## Rhizobium favelukesii cobW3 (COBW domain-containing protein 2 Cobalamin synthetase W domain-containing protein 2) [W6REI5]

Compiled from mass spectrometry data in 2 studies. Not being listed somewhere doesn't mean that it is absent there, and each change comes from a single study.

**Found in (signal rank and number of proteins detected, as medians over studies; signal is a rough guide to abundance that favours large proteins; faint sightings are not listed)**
• cultured cells	no. 290 of 3300 (1 study)

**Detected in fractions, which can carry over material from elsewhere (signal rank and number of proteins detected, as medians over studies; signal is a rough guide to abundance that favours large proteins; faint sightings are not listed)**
• cultured cells, membranes	no. 260 of 2800 (1 study)
• cultured cells, cytosol	no. 320 of 1800 (1 study)